**Mus musculus Krt10, Keratin, type I cytoskeletal 10**

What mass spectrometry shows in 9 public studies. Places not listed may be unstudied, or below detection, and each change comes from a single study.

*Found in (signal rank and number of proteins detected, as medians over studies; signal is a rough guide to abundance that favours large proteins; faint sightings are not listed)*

forepaw; rank 1 of 3500 (1 study)
back skin; rank 2 of 3600 (1 study)
ear dermis; rank 7 of 2000 (1 study)
skin; rank 13 of 2700 (3 studies, 8 to 20)
saliva; rank 29 of 2700 (1 study)

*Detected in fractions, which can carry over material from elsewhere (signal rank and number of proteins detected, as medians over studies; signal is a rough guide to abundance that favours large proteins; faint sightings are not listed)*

keratinocytes, culture medium; rank 57 of 330 (1 study)

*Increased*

4 weeks vs 1 week of age [kidney of C57BL/6J mice]: 1.7-fold (n=10)
14-week-old vs 4-week-old females [paw skin (dermis and epidermis) of C57BL/6J mice]: 1.7-fold (n=4)
zileuton vs vehicle gel, both with imiquimod [back skin of adult mice]: 1.7-fold (n=6)
cligosiban vs vehicle gel, both with imiquimod [back skin of adult mice]: 1.8-fold (n=6)